Proteome of untreated platinum-sensitive human high-grade serous ovarian cancer cell lines (1 to 477 of 9080)

PEA1, PEO1 and PEO14 are cell lines established from three women with high-grade serous ovarian cancer. Each was taken before the patient's tumour became resistant to platinum chemotherapy, and each has a partner line derived from the same patient after resistance developed. The cells were given vehicle instead of carboplatin, a platinum drug that kills cells by cross-linking DNA, so this profile is their baseline protein content.

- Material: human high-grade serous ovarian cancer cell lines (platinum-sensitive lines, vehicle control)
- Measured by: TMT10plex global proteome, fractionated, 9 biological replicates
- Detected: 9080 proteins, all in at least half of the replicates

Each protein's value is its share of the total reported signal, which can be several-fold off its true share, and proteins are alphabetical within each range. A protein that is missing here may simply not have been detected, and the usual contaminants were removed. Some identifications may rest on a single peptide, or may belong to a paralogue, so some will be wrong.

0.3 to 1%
symbol	protein
AHNAK	Neuroblast differentiation-associated protein AHNAK
HSP90AA1	Heat shock protein HSP 90-alpha
HSPD1	60 kDa heat shock protein, mitochondrial

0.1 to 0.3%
gene	protein
ACLY	ATP-citrate synthase
ACTB	Actin, cytoplasmic 1
ACTN1	Alpha-actinin-1
ACTN4	Alpha-actinin-4
AKAP12	A-kinase anchor protein 12
ALDOA	Fructose-bisphosphate aldolase A
ANXA2	Annexin A2
ATP5F1A	ATP synthase F(1) complex subunit alpha, mitochondrial
CAD	Multifunctional protein CAD
CALR	Calreticulin
CCT2	T-complex protein 1 subunit beta
CCT5	T-complex protein 1 subunit epsilon
CFL1	Cofilin-1
CLTC	Clathrin heavy chain 1
DSP	Desmoplakin
DYNC1H1	Cytoplasmic dynein 1 heavy chain 1
EEF2	Elongation factor 2
EIF4G1	Eukaryotic translation initiation factor 4 gamma 1
ENO1	Alpha-enolase
EPRS1	Bifunctional glutamate/proline--tRNA ligase
FASN	Fatty acid synthase
FLNA	Filamin-A
FLNB	Filamin-B
GAPDH	Glyceraldehyde-3-phosphate dehydrogenase
GCN1	Stalled ribosome sensor GCN1
HDLBP	Vigilin
HNRNPM	Heterogeneous nuclear ribonucleoprotein M
HSP90B1	Endoplasmin
HSPA1A	HSP71_HUMAN Heat shock 70 kDa protein 1A/1B
HSPA4	Heat shock 70 kDa protein 4
HSPA5	Endoplasmic reticulum chaperone BiP
HSPA8	Heat shock cognate 71 kDa protein
HSPH1	Heat shock protein 105 kDa
HUWE1	E3 ubiquitin-protein ligase HUWE1
ILF3	Interleukin enhancer-binding factor 3
IQGAP1	Ras GTPase-activating-like protein IQGAP1
KRT18	Keratin, type I cytoskeletal 18
KRT19	Keratin, type I cytoskeletal 19
KRT8	Keratin, type II cytoskeletal 8
LDHB	L-lactate dehydrogenase B chain
LRPPRC	Leucine-rich PPR motif-containing protein, mitochondrial
MACF1	Microtubule-actin cross-linking factor 1, isoforms 1/2/3/4/5
MAP1B	Microtubule-associated protein 1B
MAP4	Microtubule-associated protein 4
MYH10	Myosin-10
MYH9	Myosin-9
NCL	Nucleolin
NME2	Nucleoside diphosphate kinase B
PGK1	Phosphoglycerate kinase 1
PKM	Pyruvate kinase PKM
PLEC	Plectin
PRKDC	DNA-dependent protein kinase catalytic subunit
PRPF8	Pre-mRNA-processing-splicing factor 8
RANBP2	E3 SUMO-protein ligase RanBP2
SNRNP200	U5 small nuclear ribonucleoprotein 200 kDa helicase
SPTAN1	Spectrin alpha chain, non-erythrocytic 1
SPTBN1	Spectrin beta chain, non-erythrocytic 1
STIP1	Stress-induced-phosphoprotein 1
TLN1	Talin-1
TUBA1A	Tubulin alpha-1A chain
UBR4	E3 ubiquitin-protein ligase UBR4
VCL	Vinculin
VIM	Vimentin
XRCC6	X-ray repair cross-complementing protein 6

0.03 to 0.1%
gene name	protein name
AARS1	Alanine--tRNA ligase, cytoplasmic
ABCE1	ATP-binding cassette sub-family E member 1
ACACA	Acetyl-CoA carboxylase 1
ACIN1	Apoptotic chromatin condensation inducer in the nucleus
ADAR	Double-stranded RNA-specific adenosine deaminase
AFDN	Afadin
AHCY	Adenosylhomocysteinase
AHNAK2	Protein AHNAK2
AKAP9	A-kinase anchor protein 9
AKR1B1	Aldo-keto reductase family 1 member B1
ALDH18A1	Delta-1-pyrroline-5-carboxylate synthase
ANXA1	Annexin A1
ANXA5	Annexin A5
ANXA6	Annexin A6
AP2A1	AP-2 complex subunit alpha-1
AP2B1	AP-2 complex subunit beta
ARCN1	Coatomer subunit delta
ARF1	ADP-ribosylation factor 1
ARHGAP29	Rho GTPase-activating protein 29
ASCC3	Activating signal cointegrator 1 complex subunit 3
ASNS	Asparagine synthetase [glutamine-hydrolyzing]
ATIC	Bifunctional purine biosynthesis protein ATIC
ATP1A1	Sodium/potassium-transporting ATPase subunit alpha-1
ATP1A3	Sodium/potassium-transporting ATPase subunit alpha-3
ATP2A2	Sarcoplasmic/endoplasmic reticulum calcium ATPase 2
ATP5F1B	ATP synthase F(1) complex subunit beta, mitochondrial
BAZ1B	Tyrosine-protein kinase BAZ1B
BIRC6	Dual E2 ubiquitin-conjugating enzyme/E3 ubiquitin-protein ligase BIRC6
BZW1	eIF5-mimic protein 2
CALD1	Caldesmon
CALU	Calumenin
CAND1	Cullin-associated NEDD8-dissociated protein 1
CANX	Calnexin
CAP1	Adenylyl cyclase-associated protein 1
CAPN1	Calpain-1 catalytic subunit
CAST	Calpastatin
CCAR2	Cell cycle and apoptosis regulator protein 2
CCT3	T-complex protein 1 subunit gamma
CCT4	T-complex protein 1 subunit delta
CCT6A	T-complex protein 1 subunit zeta
CCT7	T-complex protein 1 subunit eta
CCT8	T-complex protein 1 subunit theta
CENPF	Centromere protein F
CGN	Cingulin
CHD3	Chromodomain-helicase-DNA-binding protein 3
CHD4	Chromodomain-helicase-DNA-binding protein 4
CKAP5	Cytoskeleton-associated protein 5
CLIP1	CAP-Gly domain-containing linker protein 1
CLUH	Clustered mitochondria protein homolog
CNDP2	Cytosolic non-specific dipeptidase
CNOT1	CCR4-NOT transcription complex subunit 1
COPA	Coatomer subunit alpha
COPB1	Coatomer subunit beta
COPB2	Coatomer subunit beta'
COPG1	Coatomer subunit gamma-1
CORO1C	Coronin-1C
CSDE1	Cold shock domain-containing protein E1
CSE1L	Exportin-2
CTNNA1	Catenin alpha-1
CTNND1	Catenin delta-1
CTPS1	CTP synthase 1
CUL1	Cullin-1
DARS1	Aspartate--tRNA ligase, cytoplasmic
DBN1	Drebrin
DCTN1	Dynactin subunit 1
DDB1	DNA damage-binding protein 1
DDX1	ATP-dependent RNA helicase DDX1
DDX17	Probable ATP-dependent RNA helicase DDX17
DDX18	ATP-dependent RNA helicase DDX18
DDX21	Nucleolar RNA helicase 2
DDX23	Probable ATP-dependent RNA helicase DDX23
DDX39A	ATP-dependent RNA helicase DDX39A
DDX3X	ATP-dependent RNA helicase DDX3X
DDX46	Probable ATP-dependent RNA helicase DDX46
DDX5	Probable ATP-dependent RNA helicase DDX5
DDX6	Probable ATP-dependent RNA helicase DDX6
DHX15	ATP-dependent RNA helicase DHX15
DHX9	ATP-dependent RNA helicase A
DIAPH1	Protein diaphanous homolog 1
DNAJC13	DnaJ homolog subfamily C member 13
DNM1L	Dynamin-1-like protein
DNMT1	DNA (cytosine-5)-methyltransferase 1
DOCK7	Dedicator of cytokinesis protein 7
DST	Dystonin
DSTN	Destrin
DYNC1LI1	Cytoplasmic dynein 1 light intermediate chain 1
ECPAS	Proteasome adapter and scaffold protein ECM29
EEA1	Early endosome antigen 1
EEF1B2	Elongation factor 1-beta
EEF1D	Elongation factor 1-delta
EEF1G	Elongation factor 1-gamma
EFTUD2	116 kDa U5 small nuclear ribonucleoprotein component
EGFR	Epidermal growth factor receptor
EIF2S3	Eukaryotic translation initiation factor 2 subunit 3
EIF3A	Eukaryotic translation initiation factor 3 subunit A
EIF3B	Eukaryotic translation initiation factor 3 subunit B
EIF3C	Eukaryotic translation initiation factor 3 subunit C
EIF3I	Eukaryotic translation initiation factor 3 subunit I
EIF4A1	Eukaryotic initiation factor 4A-I
EIF4A2	Eukaryotic initiation factor 4A-II
EIF4A3	Eukaryotic initiation factor 4A-III
EIF4G2	Eukaryotic translation initiation factor 4 gamma 2
EIF5	Eukaryotic translation initiation factor 5
EIF5A	Eukaryotic translation initiation factor 5A-1
EIF5B	Eukaryotic translation initiation factor 5B
EPB41L2	Band 4.1-like protein 2
EPPK1	Epiplakin
ESYT1	Extended synaptotagmin-1
ETF1	Eukaryotic peptide chain release factor subunit 1
EZR	Ezrin
FKBP4	Peptidyl-prolyl cis-trans isomerase FKBP4
FLII	Protein flightless-1 homolog
FUBP1	Far upstream element-binding protein 1
G3BP1	Ras GTPase-activating protein-binding protein 1
G6PD	Glucose-6-phosphate 1-dehydrogenase
GANAB	Neutral alpha-glucosidase AB
GARS1	Glycine--tRNA ligase
GART	Trifunctional purine biosynthetic protein adenosine-3
GDI1	Rab GDP dissociation inhibitor alpha
GDI2	Rab GDP dissociation inhibitor beta
GEMIN5	Gem-associated protein 5
GFPT1	Glutamine--fructose-6-phosphate aminotransferase [isomerizing] 1
GLUD1	Glutamate dehydrogenase 1, mitochondrial
GMPS	GMP synthase [glutamine-hydrolyzing]
GOLGA4	Golgin subfamily A member 4
GOLGB1	Golgin subfamily B member 1
GOT2	Aspartate aminotransferase, mitochondrial
GPI	Glucose-6-phosphate isomerase
GSPT1	Eukaryotic peptide chain release factor GTP-binding subunit ERF3A
GSTP1	Glutathione S-transferase P
GTF2I	General transcription factor II-I
GTF3C1	General transcription factor 3C polypeptide 1
GTPBP4	GTP-binding protein 4
H2BC18	Histone H2B type 2-F
H4C1	Histone H4
HADHA	Trifunctional enzyme subunit alpha, mitochondrial
HADHB	Trifunctional enzyme subunit beta, mitochondrial
HCFC1	Host cell factor 1
HEATR1	HEAT repeat-containing protein 1
HK1	Hexokinase-1
HNRNPA1	Heterogeneous nuclear ribonucleoprotein A1
HNRNPA2B1	Heterogeneous nuclear ribonucleoproteins A2/B1
HNRNPA3	Heterogeneous nuclear ribonucleoprotein A3
HNRNPAB	Heterogeneous nuclear ribonucleoprotein A/B
HNRNPC	Heterogeneous nuclear ribonucleoproteins C1/C2
HNRNPK	Heterogeneous nuclear ribonucleoprotein K
HNRNPL	Heterogeneous nuclear ribonucleoprotein L
HNRNPR	Heterogeneous nuclear ribonucleoprotein R
HNRNPU	Heterogeneous nuclear ribonucleoprotein U
HNRNPUL2	Heterogeneous nuclear ribonucleoprotein U-like protein 2
HSP90AB1	Heat shock protein HSP 90-beta
HSPA9	Stress-70 protein, mitochondrial
HSPB1	Heat shock protein beta-1
HSPE1	10 kDa heat shock protein, mitochondrial
HYOU1	Hypoxia up-regulated protein 1
IARS1	Isoleucine--tRNA ligase, cytoplasmic
IARS2	Isoleucine--tRNA ligase, mitochondrial
IDE	Insulin-degrading enzyme
IGF2R	Cation-independent mannose-6-phosphate receptor
ILF2	Interleukin enhancer-binding factor 2
IMMT	MICOS complex subunit MIC60
IPO4	Importin-4
IPO5	Importin-5
IPO7	Importin-7
ITGAV	Integrin alpha-V
ITGB1	Integrin beta-1
KARS1	Lysine--tRNA ligase
KHSRP	Far upstream element-binding protein 2
KIF5B	Kinesin-1 heavy chain
KLC1	Kinesin light chain 1
KPNB1	Importin subunit beta-1
KRT7	Keratin, type II cytoskeletal 7
KTN1	Kinectin
LAD1	Ladinin-1
LAMB1	Laminin subunit beta-1
LAMC1	Laminin subunit gamma-1
LARP1	La-related protein 1
LARS1	Leucine--tRNA ligase, cytoplasmic
LDHA	L-lactate dehydrogenase A chain
LMNA	Prelamin-A/C
LMNB1	Lamin-B1
LRBA	Lipopolysaccharide-responsive and beige-like anchor protein
MATR3	A8MXP9_HUMAN Matrin-3
MCM2	DNA replication licensing factor MCM2
MCM3	DNA replication licensing factor MCM3
MCM4	DNA replication licensing factor MCM4
MCM5	DNA replication licensing factor MCM5
MCM6	DNA replication licensing factor MCM6
MCM7	DNA replication licensing factor MCM7
MDH2	Malate dehydrogenase, mitochondrial
MDN1	Midasin
MIA3	Transport and Golgi organization protein 1 homolog
MKI67	Proliferation marker protein Ki-67
MSH2	DNA mismatch repair protein Msh2
MSH6	DNA mismatch repair protein Msh6
MSN	Moesin
MTHFD1	C-1-tetrahydrofolate synthase, cytoplasmic
MTREX	Exosome RNA helicase MTR4
MYBBP1A	Myb-binding protein 1A
MYH14	Myosin-14
MYO1B	Unconventional myosin-Ib
MYO1C	Unconventional myosin-Ic
MYO6	Unconventional myosin-VI
MYO9B	Unconventional myosin-IXb
MYOF	Myoferlin
NAA15	N-alpha-acetyltransferase 15, NatA auxiliary subunit
NAMPT	Nicotinamide phosphoribosyltransferase
NAP1L1	Nucleosome assembly protein 1-like 1
NASP	Nuclear autoantigenic sperm protein
NAT10	RNA cytidine acetyltransferase
NCAPD2	Condensin complex subunit 1
NCKAP1	Nck-associated protein 1
NNT	NAD(P) transhydrogenase, mitochondrial
NOLC1	Nucleolar and coiled-body phosphoprotein 1
NONO	Non-POU domain-containing octamer-binding protein
NOP56	Nucleolar protein 56
NPEPPS	Puromycin-sensitive aminopeptidase
NPM1	Nucleophosmin
NRDC	Nardilysin
NSF	Vesicle-fusing ATPase
NSUN2	RNA cytosine C(5)-methyltransferase NSUN2
NUDC	Nuclear migration protein nudC
NUMA1	Nuclear mitotic apparatus protein 1
NUP155	Nuclear pore complex protein Nup155
NUP205	Nuclear pore complex protein Nup205
NUP93	Nuclear pore complex protein Nup93
NUP98	Nuclear pore complex protein Nup98-Nup96
OGA	Protein O-GlcNAcase
OGDH	2-oxoglutarate dehydrogenase complex component E1
OLA1	Obg-like ATPase 1
OPA1	Dynamin-like GTPase OPA1, mitochondrial
P4HB	Protein disulfide-isomerase
PA2G4	Proliferation-associated protein 2G4
PABPC4	Polyadenylate-binding protein 4
PAK2	Serine/threonine-protein kinase PAK 2
PARP1	Poly [ADP-ribose] polymerase 1
PCNA	Proliferating cell nuclear antigen
PDCD11	Protein RRP5 homolog
PDCD6IP	Programmed cell death 6-interacting protein
PDIA3	Protein disulfide-isomerase A3
PDIA4	Protein disulfide-isomerase A4
PDS5A	Sister chromatid cohesion protein PDS5 homolog A
PDS5B	Sister chromatid cohesion protein PDS5 homolog B
PFKP	ATP-dependent 6-phosphofructokinase, platelet type
PFN1	Profilin-1
PGAM1	Phosphoglycerate mutase 1
PHGDH	D-3-phosphoglycerate dehydrogenase
PIK3C2A	Phosphatidylinositol 4-phosphate 3-kinase C2 domain-containing subunit alpha
PLS3	Plastin-3
POLR1A	DNA-directed RNA polymerase I subunit RPA1
POLR2A	DNA-directed RNA polymerase II subunit RPB1
POTEF	POTE ankyrin domain family member F
PPFIBP1	Liprin-beta-1
PPIA	Peptidyl-prolyl cis-trans isomerase A
PPL	Periplakin
PPM1G	Protein phosphatase 1G
PPP2R1A	Serine/threonine-protein phosphatase 2A 65 kDa regulatory subunit A alpha isoform
PRDX1	Peroxiredoxin-1
PRDX6	Peroxiredoxin-6
PREP	Prolyl endopeptidase
PRKCSH	Glucosidase 2 subunit beta
PRMT1	Protein arginine N-methyltransferase 1
PRPF6	Pre-mRNA-processing factor 6
PRRC2C	Protein PRRC2C
PSAT1	Phosphoserine aminotransferase
PSMC1	26S proteasome regulatory subunit 4
PSMC2	26S proteasome regulatory subunit 7
PSMC3	26S proteasome regulatory subunit 6A
PSMC4	26S proteasome regulatory subunit 6B
PSMD1	26S proteasome non-ATPase regulatory subunit 1
PSMD11	26S proteasome non-ATPase regulatory subunit 11
PSMD2	26S proteasome non-ATPase regulatory subunit 2
PSMD3	26S proteasome non-ATPase regulatory subunit 3
PSME4	Proteasome activator complex subunit 4
PTBP1	Polypyrimidine tract-binding protein 1
PYGB	Glycogen phosphorylase, brain form
PYGL	Glycogen phosphorylase, liver form
RACK1	Small ribosomal subunit protein RACK1
RARS1	Arginine--tRNA ligase, cytoplasmic
RIF1	Telomere-associated protein RIF1
RNF213	E3 ubiquitin-protein ligase RNF213
RNPEP	Aminopeptidase B
ROCK2	Rho-associated protein kinase 2
RPL10A	Large ribosomal subunit protein uL1
RPL17	Large ribosomal subunit protein uL22
RPL21	Large ribosomal subunit protein eL21
RPL23	Large ribosomal subunit protein uL14
RPL23A	Large ribosomal subunit protein uL23
RPL3	Large ribosomal subunit protein uL3
RPL32	Large ribosomal subunit protein eL32
RPL4	Large ribosomal subunit protein uL4
RPL5	Large ribosomal subunit protein uL18
RPL6	Large ribosomal subunit protein eL6
RPL8	Large ribosomal subunit protein uL2
RPN1	Dolichyl-diphosphooligosaccharide--protein glycosyltransferase subunit 1
RPS10	Small ribosomal subunit protein eS10
RPS15	Small ribosomal subunit protein uS19
RPS17	Small ribosomal subunit protein eS17
RPS2	Small ribosomal subunit protein uS5
RPS27A	Ubiquitin-ribosomal protein eS31 fusion protein
RPS3	Small ribosomal subunit protein uS3
RPS3A	Small ribosomal subunit protein eS1
RPS4X	Small ribosomal subunit protein eS4, X isoform
RPS6	Small ribosomal subunit protein eS6
RPS7	Small ribosomal subunit protein eS7
RPSA	Small ribosomal subunit protein uS2
RRBP1	Ribosome-binding protein 1
RRM1	Ribonucleoside-diphosphate reductase large subunit
RUVBL1	RuvB-like 1
SACS	Sacsin
SARS	Q5T5C7_HUMAN Serine--tRNA ligase, cytoplasmic
SDHA	Succinate dehydrogenase [ubiquinone] flavoprotein subunit, mitochondrial
SEPTIN7	Septin-7
SEPTIN9	Septin-9
SERBP1	SERPINE1 mRNA-binding protein 1
SERPINH1	Serpin H1
SF3B1	Splicing factor 3B subunit 1
SF3B2	Splicing factor 3B subunit 2
SF3B3	Splicing factor 3B subunit 3
SFPQ	Splicing factor, proline- and glutamine-rich
SHMT2	Serine hydroxymethyltransferase, mitochondrial
SLC25A3	Solute carrier family 25 member 3
SLC25A6	ADP/ATP translocase 3
SLK	STE20-like serine/threonine-protein kinase
SMC1A	Structural maintenance of chromosomes protein 1A
SMC2	Structural maintenance of chromosomes protein 2
SMC3	Structural maintenance of chromosomes protein 3
SMC4	Structural maintenance of chromosomes protein 4
SMCHD1	Structural maintenance of chromosomes flexible hinge domain-containing protein 1
SMS	Spermine synthase
SND1	Staphylococcal nuclease domain-containing protein 1
SON	Protein SON
SPTBN2	Spectrin beta chain, non-erythrocytic 2
SRP68	Signal recognition particle subunit SRP68
SRRT	Serrate RNA effector molecule homolog
SSB	Lupus La protein
SSRP1	FACT complex subunit SSRP1
STRAP	Serine-threonine kinase receptor-associated protein
SUPT16H	FACT complex subunit SPT16
SVIL	Supervillin
SYNCRIP	Heterogeneous nuclear ribonucleoprotein Q
SYNE2	Nesprin-2
TAGLN2	Transgelin-2
TALDO1	Transaldolase
TARS1	Threonine--tRNA ligase 1, cytoplasmic
TCOF1	Treacle protein
TCP1	T-complex protein 1 subunit alpha
TFRC	Transferrin receptor protein 1
TGM2	Protein-glutamine gamma-glutamyltransferase 2
THBS1	Thrombospondin-1
TJP1	Tight junction protein 1
TJP2	Tight junction protein 2
TKT	Transketolase
TLN2	Talin-2
TNKS1BP1	182 kDa tankyrase-1-binding protein
TNPO1	Transportin-1
TOP1	DNA topoisomerase 1
TOP2A	DNA topoisomerase 2-alpha
TOP2B	DNA topoisomerase 2-beta
TP53BP1	TP53-binding protein 1
TPI1	Triosephosphate isomerase
TPM1	Tropomyosin alpha-1 chain
TPP2	Tripeptidyl-peptidase 2
TPR	Nucleoprotein TPR
TPT1	Translationally-controlled tumor protein
TPX2	Targeting protein for Xklp2
TRAP1	Heat shock protein 75 kDa, mitochondrial
TRIM28	Transcription intermediary factor 1-beta
TRIO	Triple functional domain protein
TRIP11	Thyroid receptor-interacting protein 11
TRRAP	Transformation/transcription domain-associated protein
TUBB	Tubulin beta chain
TUBB2A	Tubulin beta-2A chain
TUBB3	Tubulin beta-3 chain
TUBB4B	Tubulin beta-4B chain
TUBB6	Tubulin beta-6 chain
TUFM	Elongation factor Tu, mitochondrial
TXN	Thioredoxin
TXNRD1	Thioredoxin reductase 1, cytoplasmic
UBA1	Ubiquitin-like modifier-activating enzyme 1
UBA6	Ubiquitin-like modifier-activating enzyme 6
UBR5	E3 ubiquitin-protein ligase UBR5
UCHL1	Ubiquitin carboxyl-terminal hydrolase isozyme L1
UGGT1	UDP-glucose:glycoprotein glucosyltransferase 1
UPF1	Regulator of nonsense transcripts 1
USP14	Ubiquitin carboxyl-terminal hydrolase 14
USP24	Ubiquitin carboxyl-terminal hydrolase 24
USP5	Ubiquitin carboxyl-terminal hydrolase 5
USP7	Ubiquitin carboxyl-terminal hydrolase 7
USP9X	Ubiquitin carboxyl-terminal hydrolase 9X
UTP20	Small subunit processome component 20 homolog
UTRN	Utrophin
VARS1	Valine--tRNA ligase
VCP	Transitional endoplasmic reticulum ATPase
VDAC1	Non-selective voltage-gated ion channel VDAC1
VDAC2	Non-selective voltage-gated ion channel VDAC2
WDR1	WD repeat-containing protein 1
WDR43	WD repeat-containing protein 43
XPO1	Exportin-1
XPO5	Exportin-5
XRCC5	X-ray repair cross-complementing protein 5
XRN2	5'-3' exoribonuclease 2
YARS1	Tyrosine--tRNA ligase, cytoplasmic
YBX3	Y-box-binding protein 3
YLPM1	YLP motif-containing protein 1
YWHAE	14-3-3 protein epsilon
YWHAQ	14-3-3 protein theta
YWHAZ	14-3-3 protein zeta/delta
ZNF638	Zinc finger protein 638
ZYX	Zyxin

Alongside the usual abundant chaperones, glycolytic enzymes and cytoskeletal proteins, keratins 8, 18 and 19 rank high, which fits the epithelial origin of serous carcinoma; vimentin is also present. Fatty acid synthase ranks among the most abundant proteins. The profile combines three lines from different patients, so it describes what they share rather than any single tumour.